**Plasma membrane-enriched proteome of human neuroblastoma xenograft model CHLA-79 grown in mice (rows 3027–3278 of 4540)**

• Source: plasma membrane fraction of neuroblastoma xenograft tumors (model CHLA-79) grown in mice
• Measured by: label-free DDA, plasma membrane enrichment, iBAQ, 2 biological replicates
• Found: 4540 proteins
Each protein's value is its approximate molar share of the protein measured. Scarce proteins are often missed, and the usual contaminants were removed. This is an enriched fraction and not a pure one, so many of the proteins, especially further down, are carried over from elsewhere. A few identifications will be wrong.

rank,symbol,protein_name,amount (ppm)
3027,GABARAPL2,Gamma-aminobutyric acid receptor-associated protein-like 2,9.4
3028,SRSF1,Serine/arginine-rich splicing factor 1,9.4
3029,MRC2,C-type mannose receptor 2,9.3
3030,SMAP,Small acidic protein,9.3
3031,SMARCC1,SWI/SNF complex subunit SMARCC1,9.3
3032,SH3BP4,SH3 domain-binding protein 4,9.3
3033,USP9X,Ubiquitin carboxyl-terminal hydrolase 9X,9.3
3034,CHRNB2,Neuronal acetylcholine receptor subunit beta-2,9.3
3035,COMMD8,COMM domain-containing protein 8,9.3
3036,TTI2,TELO2-interacting protein 2,9.3
3037,ARHGAP12,Rho GTPase-activating protein 12,9.3
3038,DNPEP,Aspartyl aminopeptidase,9.3
3039,STMN4,Stathmin-4,9.2
3040,GET1,Guided entry of tail-anchored proteins factor 1,9.2
3041,NEK9,Serine/threonine-protein kinase Nek9,9.2
3042,CDH4,Cadherin-4,9.2
3043,UBAP2L,Ubiquitin-associated protein 2-like,9.2
3044,POLR3GL,DNA-directed RNA polymerase III subunit RPC7-like,9.2
3045,LETMD1,LETM1 domain-containing protein 1,9.1
3046,CSGALNACT2,Chondroitin sulfate N-acetylgalactosaminyltransferase 2,9.1
3047,EIF4E,Eukaryotic translation initiation factor 4E,9.1
3048,ASH2L,Set1/Ash2 histone methyltransferase complex subunit ASH2,9.1
3049,NT5C3A,Cytosolic 5'-nucleotidase 3A,9.1
3050,RABL6,Rab-like protein 6,9.1
3051,PDS5A,Sister chromatid cohesion protein PDS5 homolog A,9.1
3052,PITPNC1,Cytoplasmic phosphatidylinositol transfer protein 1,9.1
3053,EHD2,EH domain-containing protein 2,9.1
3054,COMMD2,COMM domain-containing protein 2,9.1
3055,TRIM25,E3 ubiquitin/ISG15 ligase TRIM25,9
3056,GNE,Bifunctional UDP-N-acetylglucosamine 2-epimerase/N-acetylmannosamine kinase,9
3057,TERF2,Telomeric repeat-binding factor 2,9
3058,ELAVL4,ELAV-like protein 4,9
3059,UBE2R2,Ubiquitin-conjugating enzyme E2 R2,9
3060,SF3B2,Splicing factor 3B subunit 2,9
3061,BCAR1,Breast cancer anti-estrogen resistance protein 1,9
3062,LINGO1,Leucine-rich repeat and immunoglobulin-like domain-containing nogo receptor-interacting protein 1,9
3063,YRDC,Threonylcarbamoyl-AMP synthase,8.9
3064,EIF2B4,Translation initiation factor eIF2B subunit delta,8.9
3065,SCYL2,SCY1-like protein 2,8.9
3066,SRCIN1,SRC kinase signaling inhibitor 1,8.9
3067,PICALM,Phosphatidylinositol-binding clathrin assembly protein,8.9
3068,NUP214,Nuclear pore complex protein Nup214,8.9
3069,SLC2A6,"Solute carrier family 2, facilitated glucose transporter member 6",8.9
3070,LRWD1,Leucine-rich repeat and WD repeat-containing protein 1,8.9
3071,STK16,Serine/threonine-protein kinase 16,8.9
3072,RAB3GAP1,Rab3 GTPase-activating protein catalytic subunit,8.8
3073,ZRANB2,Zinc finger Ran-binding domain-containing protein 2,8.8
3074,ERMP1,Endoplasmic reticulum metallopeptidase 1,8.8
3075,HDHD5,Haloacid dehalogenase-like hydrolase domain-containing 5,8.8
3076,MRPL43,Large ribosomal subunit protein mL43,8.8
3077,USP19,Ubiquitin carboxyl-terminal hydrolase 19,8.8
3078,ROBO2,Roundabout homolog 2,8.8
3079,SEC23IP,SEC23-interacting protein,8.8
3080,RNASET2,Ribonuclease T2,8.7
3081,KCNA6,Potassium voltage-gated channel subfamily A member 6,8.7
3082,SEPTIN3,Neuronal-specific septin-3,8.7
3083,TMEM263,Transmembrane protein 263,8.7
3084,NCDN,Neurochondrin,8.7
3085,RFC5,Replication factor C subunit 5,8.7
3086,SRSF5,Serine/arginine-rich splicing factor 5,8.7
3087,NIFK,MKI67 FHA domain-interacting nucleolar phosphoprotein,8.7
3088,CSNK1G2,Casein kinase I isoform gamma-2,8.7
3089,MITD1,MIT domain-containing protein 1,8.7
3090,PDXK,Pyridoxal kinase,8.7
3091,PRPF8,Pre-mRNA-processing-splicing factor 8,8.7
3092,PLEC,Plectin,8.6
3093,TUBA3D/TUBA3C/TUBA3E,Tubulin alpha-3D chain,8.6
3094,NHLRC2,NHL repeat-containing protein 2,8.6
3095,NT5C,"5'(3')-deoxyribonucleotidase, cytosolic type",8.6
3096,PIGA,Phosphatidylinositol N-acetylglucosaminyltransferase subunit A,8.5
3097,TRAPPC9,Trafficking protein particle complex subunit 9,8.5
3098,SYT2,Synaptotagmin-2,8.5
3099,GNL3,Guanine nucleotide-binding protein-like 3,8.5
3100,SAPCD2,Suppressor APC domain-containing protein 2,8.5
3101,FAM8A1,Protein FAM8A1,8.4
3102,QPCT,Glutaminyl-peptide cyclotransferase,8.4
3103,KIAA2013,Uncharacterized protein KIAA2013,8.4
3104,SYNGR3,Synaptogyrin-3,8.4
3105,CDKN2AIPNL,CDKN2AIP N-terminal-like protein,8.4
3106,UPF1,Regulator of nonsense transcripts 1,8.4
3107,COA4,"Cytochrome c oxidase assembly factor 4 homolog, mitochondrial",8.4
3108,PEX16,Peroxisomal membrane protein PEX16,8.4
3109,PCM1,Pericentriolar material 1 protein,8.3
3110,SLC4A1AP,Kanadaptin,8.3
3111,NOL9,Polynucleotide 5'-hydroxyl-kinase NOL9,8.3
3112,CD58,Lymphocyte function-associated antigen 3,8.3
3113,KCNK3,Potassium channel subfamily K member 3,8.3
3114,MIA2,Melanoma inhibitory activity protein 2,8.3
3115,TMEM201,Transmembrane protein 201,8.3
3116,VPS37A,Vacuolar protein sorting-associated protein 37A,8.2
3117,BAG1,BAG family molecular chaperone regulator 1,8.2
3118,NEDD4,E3 ubiquitin-protein ligase NEDD4,8.2
3119,CSDE1,Cold shock domain-containing protein E1,8.2
3120,TMEM59,Transmembrane protein 59,8.2
3121,ARIH2,E3 ubiquitin-protein ligase ARIH2,8.2
3122,OS9,Protein OS-9,8.2
3123,EIF2B3,Translation initiation factor eIF2B subunit gamma,8.2
3124,EIF4B,Eukaryotic translation initiation factor 4B,8.1
3125,SMIM7,Small integral membrane protein 7,8.1
3126,SYNE2,Nesprin-2,8.1
3127,NDUFAF3,NADH dehydrogenase [ubiquinone] 1 alpha subcomplex assembly factor 3,8.1
3128,ZC3HC1,Zinc finger C3HC-type protein 1,8.1
3129,VASP,Vasodilator-stimulated phosphoprotein,8.1
3130,SPG7,Mitochondrial inner membrane m-AAA protease component paraplegin,8.1
3131,LRRFIP1,Leucine-rich repeat flightless-interacting protein 1,8.1
3132,ST3GAL6,"Type 2 lactosamine alpha-2,3-sialyltransferase",8
3133,ANO10,Anoctamin-10,8
3134,MRPL1,Large ribosomal subunit protein uL1m,8
3135,PYGM,"Glycogen phosphorylase, muscle form",8
3136,UBE2Z,Ubiquitin-conjugating enzyme E2 Z,8
3137,CLCN2,Chloride channel protein 2,8
3138,RIMBP2,RIMS-binding protein 2,8
3139,TMEM259,Membralin,8
3140,ALDH18A1,Delta-1-pyrroline-5-carboxylate synthase,8
3141,LAS1L,Ribosomal biogenesis protein LAS1L,8
3142,ANKIB1,Ankyrin repeat and IBR domain-containing protein 1,8
3143,COA6,Cytochrome c oxidase assembly factor 6 homolog,8
3144,PLEKHH3,Pleckstrin homology domain-containing family H member 3,8
3145,HNRNPUL1,Heterogeneous nuclear ribonucleoprotein U-like protein 1,7.9
3146,CTPS1,CTP synthase 1,7.9
3147,MCC,Colorectal mutant cancer protein,7.9
3148,RIMOC1,RAB7A-interacting MON1-CCZ1 complex subunit 1,7.9
3149,TPP1,Tripeptidyl-peptidase 1,7.9
3150,TMEM163,Transmembrane protein 163,7.9
3151,GPC1,Glypican-1,7.9
3152,CHSY1,Chondroitin sulfate synthase 1,7.9
3153,MAN2A1,Alpha-mannosidase 2,7.9
3154,TMEM176B,Transmembrane protein 176B,7.8
3155,ENDOG,"Endonuclease G, mitochondrial",7.8
3156,BAIAP2,BAR/IMD domain-containing adapter protein 2,7.8
3157,SLC17A6,Vesicular glutamate transporter 2,7.8
3158,CPSF3,Cleavage and polyadenylation specificity factor subunit 3,7.8
3159,GLTP,Glycolipid transfer protein,7.8
3160,AAAS,Aladin,7.8
3161,RNF20,E3 ubiquitin-protein ligase BRE1A,7.8
3162,RBM28,RNA-binding protein 28,7.8
3163,WDR3,WD repeat-containing protein 3,7.8
3164,ENG,Endoglin,7.8
3165,ADAM23,Disintegrin and metalloproteinase domain-containing protein 23,7.7
3166,GPSM1,G-protein-signaling modulator 1,7.7
3167,RRP1B,Ribosomal RNA processing protein 1 homolog B,7.7
3168,KPNA1,Importin subunit alpha-5,7.7
3169,INTS2,Integrator complex subunit 2,7.7
3170,RASA4/RASA4B,Ras GTPase-activating protein 4,7.7
3171,SAMD4B,Protein Smaug homolog 2,7.7
3172,SLC7A14,Solute carrier family 7 member 14,7.7
3173,MYCBP2,E3 ubiquitin-protein ligase MYCBP2,7.7
3174,BGN,Biglycan,7.7
3175,NXF1,Nuclear RNA export factor 1,7.7
3176,IFT46,Intraflagellar transport protein 46 homolog,7.6
3177,EHD4,EH domain-containing protein 4,7.6
3178,TMEM132A,Transmembrane protein 132A,7.6
3179,ABHD13,Protein ABHD13,7.6
3180,ATRN,Attractin,7.6
3181,EPB41L5,Band 4.1-like protein 5,7.6
3182,MAD1L1,Mitotic spindle assembly checkpoint protein MAD1,7.6
3183,VAV2,Guanine nucleotide exchange factor VAV2,7.6
3184,NRCAM,Neuronal cell adhesion molecule,7.6
3185,PCDHB14,Protocadherin beta-14,7.6
3186,KRAS,GTPase KRas,7.6
3187,API5,Apoptosis inhibitor 5,7.6
3188,OCRL,Inositol polyphosphate 5-phosphatase OCRL,7.6
3189,LAMP2,Lysosome-associated membrane glycoprotein 2,7.5
3190,CUL4A,Cullin-4A,7.5
3191,TLN2,Talin-2,7.5
3192,ARFIP2,Arfaptin-2,7.5
3193,MMP14,Matrix metalloproteinase-14,7.5
3194,THUMPD3,tRNA (guanine(6)-N(2))-methyltransferase THUMP3,7.5
3195,PDPK1/PDPK2P,3-phosphoinositide-dependent protein kinase 1,7.5
3196,ABI1,Abl interactor 1,7.5
3197,EXOC2,Exocyst complex component 2,7.5
3198,ADAMTS4,A disintegrin and metalloproteinase with thrombospondin motifs 4,7.4
3199,TMEM248,Transmembrane protein 248,7.4
3200,GYS1,"Glycogen [starch] synthase, muscle",7.4
3201,MICU1,"Calcium uptake protein 1, mitochondrial",7.4
3202,DCP1A,mRNA-decapping enzyme 1A,7.4
3203,CNEP1R1,Nuclear envelope phosphatase-regulatory subunit 1,7.4
3204,G3BP1,Ras GTPase-activating protein-binding protein 1,7.4
3205,TFAP2A/TFAP2E/TFAP2B,Transcription factor AP-2-alpha,7.4
3206,PDE10A,"cAMP and cAMP-inhibited cGMP 3',5'-cyclic phosphodiesterase 10A",7.4
3207,FLII,Protein flightless-1 homolog,7.4
3208,GDE1,Glycerophosphodiester phosphodiesterase 1,7.4
3209,COG3,Conserved oligomeric Golgi complex subunit 3,7.4
3210,DAP3,Small ribosomal subunit protein mS29,7.4
3211,PPP6R3,Serine/threonine-protein phosphatase 6 regulatory subunit 3,7.4
3212,PIP4K2C,Phosphatidylinositol 5-phosphate 4-kinase type-2 gamma,7.4
3213,IFIT5,Interferon-induced protein with tetratricopeptide repeats 5,7.3
3214,SLC41A3,Solute carrier family 41 member 3,7.3
3215,DNAJB14,DnaJ homolog subfamily B member 14,7.3
3216,MRPS27,Small ribosomal subunit protein mS27,7.3
3217,SRRT,Serrate RNA effector molecule homolog,7.3
3218,TMCC1,Transmembrane and coiled-coil domains protein 1,7.3
3219,GRN,Progranulin,7.3
3220,NAGA,Alpha-N-acetylgalactosaminidase,7.3
3221,NOS1,Nitric oxide synthase 1,7.3
3222,TRIM13,E3 ubiquitin-protein ligase TRIM13,7.3
3223,RETSAT,"All-trans-retinol 13,14-reductase",7.3
3224,PCSK1,Neuroendocrine convertase 1,7.3
3225,PAPOLA,Poly(A) polymerase alpha,7.2
3226,TMEM184B,Transmembrane protein 184B,7.2
3227,AP3S1,AP-3 complex subunit sigma-1,7.2
3228,COG8,Conserved oligomeric Golgi complex subunit 8,7.2
3229,KIFBP,KIF-binding protein,7.2
3230,PALM3,Paralemmin-3,7.2
3231,SYT13,Synaptotagmin-13,7.2
3232,VPS35L,VPS35 endosomal protein-sorting factor-like,7.2
3233,MAPK8IP3,C-Jun-amino-terminal kinase-interacting protein 3,7.2
3234,PPP2R5C,Serine/threonine-protein phosphatase 2A 56 kDa regulatory subunit gamma isoform,7.1
3235,CHST1,Carbohydrate sulfotransferase 1,7.1
3236,DOCK11,Dedicator of cytokinesis protein 11,7.1
3237,B4GALT3,"Beta-1,4-galactosyltransferase 3",7.1
3238,ZCCHC3,Zinc finger CCHC domain-containing protein 3,7.1
3239,FN3KRP,Ketosamine-3-kinase,7.1
3240,GIT2,ARF GTPase-activating protein GIT2,7.1
3241,RGS7,Regulator of G-protein signaling 7,7.1
3242,SHC1,SHC-transforming protein 1,7.1
3243,ARFGAP2,ADP-ribosylation factor GTPase-activating protein 2,7.1
3244,TFAM,"Transcription factor A, mitochondrial",7.1
3245,SLC26A6,Solute carrier family 26 member 6,7.1
3246,HBS1L,HBS1-like protein,7.1
3247,UBQLN4,Ubiquilin-4,7.1
3248,ALDH1B1,"Aldehyde dehydrogenase X, mitochondrial",7.1
3249,TMEM9B,Transmembrane protein 9B,7.1
3250,ABHD17C,Alpha/beta hydrolase domain-containing protein 17C,7.1
3251,PCNX3,Pecanex-like protein 3,7.1
3252,EMG1,Ribosomal RNA small subunit methyltransferase NEP1,7
3253,TP53I3,Quinone oxidoreductase PIG3,7
3254,PON3,Serum paraoxonase/lactonase 3,7
3255,GLMN,Glomulin,7
3256,NBEA,Neurobeachin,7
3257,WDR45B,WD repeat domain phosphoinositide-interacting protein 3,7
3258,RAD23A,UV excision repair protein RAD23 homolog A,7
3259,USP10,Ubiquitin carboxyl-terminal hydrolase 10,7
3260,LAP3,Cytosol aminopeptidase,6.9
3261,GNA12,Guanine nucleotide-binding protein subunit alpha-12,6.9
3262,EPHA5,Ephrin type-A receptor 5,6.9
3263,NECAB3,N-terminal EF-hand calcium-binding protein 3,6.9
3264,DHFR,Dihydrofolate reductase,6.9
3265,MYBBP1A,Myb-binding protein 1A,6.9
3266,SLC25A19,Mitochondrial thiamine pyrophosphate carrier,6.9
3267,CHRNB4,Neuronal acetylcholine receptor subunit beta-4,6.9
3268,HNRNPH2,Heterogeneous nuclear ribonucleoprotein H2,6.9
3269,MFSD12,Major facilitator superfamily domain-containing protein 12,6.9
3270,FUBP3,Far upstream element-binding protein 3,6.9
3271,POLR2D,DNA-directed RNA polymerase II subunit RPB4,6.9
3272,PTGR3,Prostaglandin reductase 3,6.8
3273,JAK1,Tyrosine-protein kinase JAK1,6.8
3274,FKBP5,Peptidyl-prolyl cis-trans isomerase FKBP5,6.8
3275,AFG2A,ATPase family gene 2 protein homolog A,6.8
3276,AAK1,AP2-associated protein kinase 1,6.8
3277,ADAM15,Disintegrin and metalloproteinase domain-containing protein 15,6.8
3278,TIMM10B,Mitochondrial import inner membrane translocase subunit Tim10 B,6.8